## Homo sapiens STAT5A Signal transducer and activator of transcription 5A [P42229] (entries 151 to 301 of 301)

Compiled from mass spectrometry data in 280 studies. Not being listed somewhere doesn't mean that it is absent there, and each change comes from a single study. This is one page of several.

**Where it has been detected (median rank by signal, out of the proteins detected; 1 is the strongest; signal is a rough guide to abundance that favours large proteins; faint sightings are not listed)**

  left ventricle  #2800 of 6100 (2 studies, 2700 to 2900)
  HFFF-TERT fibroblasts (Homo sapiens with Vaccinia virus)  #3000 of 6900 (2 studies, 2400 to 3600)
  HFFF-TERT fibroblasts  #3000 of 6900 (2 studies, 2400 to 3600)
  hippocampus  #2300 of 4100 (1 study)
  U937 cells  #2800 of 6100 (4 studies, 2000 to 4900)
  iris  #1900 of 2800 (1 study)
  bone marrow plasma cells  #2800 of 5900 (1 study)
  fibroblasts (Homo sapiens with human cytomegalovirus)  #3000 of 6600 (1 study)
  HFFF-TERT fibroblasts (Homo sapiens with Human betaherpesvirus 5)  #3400 of 7800 (1 study)
  lung tumor  #3000 of 5900 (2 studies, 2400 to 3600)
  GAMG cells  #3300 of 7000 (2 studies, 3200 to 3300)
  endothelial cells  #2600 of 4300 (1 study)
  Burkitt lymphoma tumor  #2700 of 4900 (1 study)
  brain microvascular endothelial cells  #2500 of 4100 (3 studies, 2100 to 2800)
  valve interstitial cells  #3500 of 7600 (1 study)
  liver sinusoidal endothelial cells  #3300 of 6800 (1 study)
  A549 cells  #3600 of 7400 (5 studies, 2600 to 4700)
  tumor  #3300 of 6200 (1 study)
  MM6 cells  #3200 of 5900 (1 study)
  umbilical vein endothelial cells  #3200 of 6000 (2 studies, 2400 to 4000)
  medulloblastoma  #3600 of 7700 (2 studies, 3200 to 4100)
  HEK293T cells  #3800 of 8500 (2 studies, 3300 to 4400)
  metastatic pancreatic ductal adenocarcinoma tumor  #3600 of 7000 (1 study)
  oral squamous cell carcinoma  #2900 of 4600 (1 study)
  trophectoderm-like cells  #4000 of 8600 (1 study)
  CD4+ CAR-T cells  #3100 of 5100 (1 study)
  thoracic aorta  #3600 of 6800 (1 study)
  ovarian tumor  #4000 of 8100 (2 studies, 3000 to 4900)
  induced pluripotent stem cells  #3800 of 7700 (3 studies, 2300 to 5300)
  HUVEC  #3900 of 7900 (2 studies, 3500 to 4300)
  cultured adipocytes  #3400 of 6000 (1 study)
  dermal fibroblasts  #3800 of 7500 (2 studies, 3400 to 4200)
  OCI-Ly1 cells  #4000 of 7900 (1 study)
  DAOY cells  #3400 of 5900 (2 studies, 3200 to 3600)
  PLB-985 cells  #3400 of 5900 (1 study)
  HepG2 cells  #4000 of 7800 (5 studies, 3700 to 4800)
  medulloblastoma tumor  #4100 of 8300 (1 study)
  RKO cells  #3900 of 7100 (4 studies, 1300 to 4400)
  HEK293 cells  #3800 of 6900 (4 studies, 2900 to 4500)
  MCF7 cells  #3800 of 6800 (2 studies, 2600 to 5000)
  synovial membrane  #3900 of 7000 (1 study)
  U1 cells (Homo sapiens with Human immunodeficiency virus 1)  #3800 of 6400 (1 study)
  HT-29 cells  #4500 of 9100 (3 studies, 4100 to 4600)
  colon  #3600 of 5600 (2 studies, 2800 to 4400)
  articular chondrocytes  #4100 of 7200 (1 study)
  HFFF2 cells  #3900 of 6700 (1 study)
  colorectal tumor  #4400 of 8000 (2 studies, 3400 to 5500)
  MIA PaCa-2 cells  #4600 of 8600 (1 study)
  fibroblasts (Homo sapiens with Human betaherpesvirus 5)  #4100 of 6900 (1 study)
  SK-MEL-28 cells  #5300 of 11000 (1 study)
  HaCaT cells  #4800 of 9000 (2 studies, 4600 to 5000)
  cervical squamous cell carcinoma cells  #4100 of 6300 (1 study)
  HFFF2 cells (Homo sapiens with Human betaherpesvirus 5)  #4300 of 6800 (1 study)
  synovial fibroblasts  #4000 of 6000 (1 study)
  MDA-MB-468 cells  #4900 of 8800 (2 studies, 2900 to 6900)
  pancreatic tumor  #4900 of 8200 (2 studies, 4000 to 5800)
  enteroids  #4300 of 6300 (1 study)
  lung  #5100 of 8800 (3 studies, 2000 to 5600)
  LP-1 cells  #5100 of 8100 (1 study)
  mammary xenograft tumor (Homo sapiens with Mus musculus)  #5200 of 8300 (1 study)
  induced neurons  #5200 of 8000 (2 studies, 3800 to 6600)
  Huh7 cells  #5700 of 9000 (4 studies, 2400 to 7500)
  1321N1 cells  #7000 of 11000 (1 study)
  LS180 cells  #7100 of 11000 (1 study)

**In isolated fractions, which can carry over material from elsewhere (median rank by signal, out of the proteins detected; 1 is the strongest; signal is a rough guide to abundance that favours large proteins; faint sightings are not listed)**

  K562 cells, lysosomal insoluble fraction  #380 of 3600 (1 study)
  MEG-01 cells, secretome  #560 of 2300 (1 study)
  C91/PL cells, virions (Homo sapiens with Human T-lymphotropic virus 1)  #550 of 2100 (1 study)
  breast adipose tissue, extracellular vesicles  #670 of 2300 (1 study)
  K562 cells, NP-40-soluble fraction  #1500 of 5400 (1 study)

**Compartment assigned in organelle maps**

  cytosol  SGBS adipocytes, SGBS preadipocytes

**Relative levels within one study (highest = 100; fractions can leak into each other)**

  haematopoietic and lymphoid cancer cell lines 100, pleura cancer cell lines 62, thyroid cancer cells 55, skin cancer cell lines 47, down to bone cancer cell lines 16
  HCC1187 cells 100, HCC1954 cells 55, HCC1937 cells 54, HCC70 cells 49, down to LCC2 cells 18
  MDA-MB-157 cells 100, SUM149PT cells 82, HCC38 cells 45, HCC1419 cells 22, down to MCF7 cells 13
  HCC2157 cells 100, MDA-MB-468 cells 43, MDA-MB-231 cells 38, HCC1599 cells 36, down to SUM185PE cells 14
  Kupffer cells 100, liver sinusoidal endothelial cells 22, hepatocytes 9, hepatic stellate cells 5
  induced pluripotent stem cells 100, RKO cells 63, HT-29 cells 52
  TOM-1 cells cell surface 100, KOPN-8 cells cell surface 74, EBV B lymphoblastoid cells cell surface 66, BEL-1 cells cell surface 62, down to RS4;11 cells cell surface 20
  ME-1 cells 100, UT-7 cells 93, SET-2 cells 87, Kasumi-1 cells 66, down to OCI-AML3 cells 2
  PEER cells 100, BE-13 cells 99, P12-ICHIKAWA cells 70, CCRF-CEM cells 58, down to A3 cells 8
  adipocytes 100, white adipose tissue 71, stromal vascular fraction 42
  MOLM-16 cells 100, K562 cells 84, NOMO-1 cells 23

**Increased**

  gefitinib (48 h) vs untreated, both with control siRNA, in human A431 epidermoid carcinoma cells: 1.6x (n=3)
  influenza A virus infection (18 h) vs mock, in human A549 cells: 2.8x (n=3)
  osteogenic induction for 14 days vs growth medium (day 0), mock control cells, in human ASC/TERT1 adipose-derived mesenchymal stem cells carrying an empty vector: 1.8x (n=3)
  osteogenic induction for 14 days vs growth medium (day 0), control shRNA cells, in human ASC/TERT1 adipose-derived mesenchymal stem cells carrying a control shRNA vector: 1.7x (n=3)
  12 h after BCR stimulation vs before stimulation, in primary chronic lymphocytic leukemia B cells from peripheral blood of patients, cultured ex vivo: 1.7x (n=6)
  24 h after BCR stimulation vs before stimulation, in primary chronic lymphocytic leukemia B cells from peripheral blood of patients, cultured ex vivo: 2.5x (n=6)
  48 h after BCR stimulation vs before stimulation, in primary chronic lymphocytic leukemia B cells from peripheral blood of patients, cultured ex vivo: 5.7x (n=6)
  96 h after BCR stimulation vs before stimulation, in primary chronic lymphocytic leukemia B cells from peripheral blood of patients, cultured ex vivo: 2.8x (n=6)
  rosiglitazone vs solvent control, in adipocytes differentiated in culture from stromal vascular fraction cells of human subcutaneous adipose tissue: 3.8x (n=7)
  Ngn2-induced neurons (18 days) vs hiPSCs, in human hiPSC-derived Ngn2-induced neurons vs human hiPSCs: 8.9x (n=2)
  IFNγ plus LPS (48 h) vs untreated, in macrophages differentiated from human induced pluripotent stem cells: 2.5x (n=3)
  IFNγ plus LPS vs IL-4 (48 h), in macrophages differentiated from human induced pluripotent stem cells: 2.6x (n=3)
  LPS (24 h) vs unstimulated, in human iPSC-derived macrophages (KOLF2 line) differentiated in culture: 2.3x (n=3)
  differentiation day 2 (48 h) vs proliferating myoblasts (day -1), in immortalized human KM155C25 skeletal muscle satellite cells: 1.5x (n=3)
  differentiation day 3 (72 h) vs proliferating myoblasts (day -1), in immortalized human KM155C25 skeletal muscle satellite cells: 1.6x (n=3)
  differentiation day 4 (96 h) vs proliferating myoblasts (day -1), in immortalized human KM155C25 skeletal muscle satellite cells: 1.6x (n=3)
  hepatocellular carcinoma tumor vs adjacent non-tumor tissue, in liver tissue from patients with hepatocellular carcinoma: 2.3x (n=124)
  classical Hodgkin lymphoma cells vs germinal centre B cells, in laser-microdissected cells from FFPE lymph node tissue of a patient with composite lymphoma: 2.4x (n=4, technical repeats)
  formalin-fixed paraffin-embedded vs fresh frozen preservation, in WHO grade I meningioma tumour tissue from patients: 2.1x (n=8)
  IFN-γ (24 h) vs no IFN-γ, both with negative control siRNA, in human NCI-H1944 lung adenocarcinoma cells: 1.4x (n=3)
  IFN-γ (24 h) vs no IFN-γ, both with PTP4A1 siRNA, in human NCI-H1944 lung adenocarcinoma cells: 1.3x (n=3)
  DOT1L inhibitor plus EZH2 inhibitor vs DMSO, in human OCI-Ly18 diffuse large B cell lymphoma cells: 1.6x (n=4)
  DOT1L inhibitor plus EZH2 inhibitor vs DMSO, in human OCI-Ly8 diffuse large B cell lymphoma cells: 1.5x (n=4)
  EZH2 inhibitor vs DMSO, in human SU-DHL-6 diffuse large B cell lymphoma cells: 2.1x (n=4)
  DOT1L inhibitor plus EZH2 inhibitor vs DMSO, in human SU-DHL-6 diffuse large B cell lymphoma cells: 2.5x (n=4)
  LPS (100 ng/ml, 8 h) vs unstimulated, in PMA-differentiated human THP-1 cells expressing dCas9-KRAB (CRISPRi): 1.9x (n=6)
  reconditioning with whole blood vs decellularized, in tissue-engineered human veins: 4x (n=15)

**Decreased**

  22Rv1 prostate cancer cells vs benign RWPE-1 cells, both in MEM, in human 22Rv1 prostate cancer cells vs human RWPE-1 benign prostate epithelial cells: 2.8x (n=3)
  ARDS vs healthy control, in sorted CD14++CD16- classical blood monocytes of adults: 1.9x (n=4)
  FBL knockdown vs scrambled control, 96 h, in cultured human cells: 1.4x (n=3)
  STIL vs FOXJ1-negative epithelium, in laser-microdissected epithelial cells from human fallopian tube lesions and high-grade serous carcinoma: 1.6x (n=8)
  p53 signature vs FOXJ1-negative epithelium, in laser-microdissected epithelial cells from human fallopian tube lesions and high-grade serous carcinoma: 1.6x (n=5)
  14 days on 3D PDMS scaffolds vs day 0, in CD34-positive hematopoietic stem cells from mobilized peripheral blood of healthy donors, expanded in vitro: 1.7x (n=4)
  day 11 vs day 7 of culture, in human hematopoietic stem cells cultured ex vivo: 2.5x (n=4)
  iPSC 201B7 vs parental dermal fibroblasts, in human induced pluripotent stem cells 201B7 vs human dermal fibroblasts HDF1388 in culture: 2.2x (n=3)
  day 4 of differentiation vs day 0 iPSCs, in human Ff-I01 iPSCs differentiated into hepatocyte-like cells in 2D culture: 4.5x (n=2)
  day 7 of differentiation vs day 0 iPSCs, in human Ff-I01 iPSCs differentiated into hepatocyte-like cells in 2D culture: 2.5x (n=3)
  day 9 of differentiation vs day 0 iPSCs, in human Ff-I01 iPSCs differentiated into hepatocyte-like cells in 2D culture: 3.7x (n=3)
  day 11 of differentiation vs day 0 iPSCs, in human Ff-I01 iPSCs differentiated into hepatocyte-like cells in 2D culture: 6.4x (n=3); this study has 3 more such comparisons
  erdafitinib-resistant vs parental, in human JMSU1 bladder cancer cells: quantified only in parental (n=3)
  chronic BRAF-inhibitor resistant vs parental, both DMSO-treated, in human K029A melanoma cells: 1.6x (n=3)
  heat shock (1 h recovery) vs mock shock, in NP-40-soluble proteins of human K562 cells: 1.3x (n=3)
  heat shock (2 h recovery) vs mock shock, in NP-40-soluble proteins of human K562 cells: 1.4x (n=3)
  CDS2 knockout vs control sgRNA, in human K562 leukemia cells: 1.6x (n=4)
  imatinib-resistant ImR vs parental K562, both drug-free, in human K562 chronic myeloid leukemia cells and their imatinib-resistant derivative ImR: 1.6x (n=4)
  LNCaP prostate cancer cells vs benign RWPE-1 cells, both in MEM, in human LNCaP prostate cancer cells vs human RWPE-1 benign prostate epithelial cells: 2.3x (n=3)
  CAF-induced MDSC vs immature dendritic cells, in monocyte-derived myeloid cells from healthy human blood donors: 2.3x (n=3)
  PC3 prostate cancer cells vs benign RWPE-1 cells, both in MEM, in human PC3 prostate cancer cells vs human RWPE-1 benign prostate epithelial cells: quantified only in RWPE-1 MEM (n=3)
  KSFM vs MEM culture medium in RWPE-1 cells, in human RWPE-1 benign prostate epithelial cells: 3.2x (n=3)
  10 µM TBBPA vs DMSO (8 days), in in vitro differentiated human SGBS adipocytes: 3.5x (n=4)
  10 µM TCBPA vs DMSO (8 days), in in vitro differentiated human SGBS adipocytes: 2x (n=4)

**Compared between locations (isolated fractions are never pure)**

  primary adipocytes vs stromal vascular fraction, in Homo sapiens: 2.4x higher (n=7)
  immune-enriched vs tumor-enriched cellular neighborhood, in archival FFPE triple-negative breast cancer tissue, laser-microdissected cellular neighborhoods: 3.2x higher (n=4)
  nucleus vs cytosol, resting cells, in Homo sapiens CD4+ T cells: 5.2x lower (n=3)
  membrane/organelle fraction vs cytosol, resting cells, in Homo sapiens CD4+ T cells: 3.1x lower (n=3)
  immortalized HCMEC/D3 cells vs primary HBMVEC, in Homo sapiens: 9.7x higher (n=3)
  HepG2 cells vs PH5CH hepatocytes, in Homo sapiens: 1.6x higher (n=3)
  HT-29 cells vs iPSCs, in Homo sapiens: 1.9x lower (n=3)
  RKO cells vs iPSCs, in Homo sapiens: 1.6x lower (n=3)
  RS4;11 B-ALL cells vs EBV B lymphoblastoid cells, in Homo sapiens cell surface: 3.5x lower (n=3)
  whole adipose tissue vs stromal vascular fraction, in Homo sapiens: 1.7x higher (n=7)

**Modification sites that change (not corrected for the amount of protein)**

  S127 phosphorylation (P42229): 2 µM rosiglitazone vs solvent control, in differentiated human SGBS adipocytes at day 12: 2.7x higher (n=4)
  S780 phosphorylation (P42229): 2 µM rosiglitazone vs solvent control, in differentiated human SGBS adipocytes at day 12: quantified only in rosiglitazone (n=4)
  Y682 phosphorylation (P42229): imatinib-resistant ImR vs parental K562, both drug-free, in human K562 chronic myeloid leukemia cells and their imatinib-resistant derivative ImR: 2.7x lower (n=4)
  Y682 phosphorylation (P42229): imatinib vs untreated in K562, in human K562 chronic myeloid leukemia cells and their imatinib-resistant derivative ImR: 14x lower (n=4)
  Y682 phosphorylation (P42229): imatinib vs untreated in ImR, in human K562 chronic myeloid leukemia cells and their imatinib-resistant derivative ImR: 6.2x lower (n=4)
  Y694 phosphotyrosine (P42229): CRP-XL (10 µg/ml, 5 min) vs resting, in washed blood platelets from healthy adult volunteers: 1.7x higher (n=5)
  Y694 phosphorylation (P42229): imatinib-resistant ImR vs parental K562, both drug-free, in human K562 chronic myeloid leukemia cells and their imatinib-resistant derivative ImR: 3.2x lower (n=4)
  Y694 phosphorylation (P42229): imatinib vs untreated in K562, in human K562 chronic myeloid leukemia cells and their imatinib-resistant derivative ImR: 13x lower (n=4)
  Y90 phosphorylation (P42229): imatinib vs untreated in K562, in human K562 chronic myeloid leukemia cells and their imatinib-resistant derivative ImR: 3.3x lower (n=4)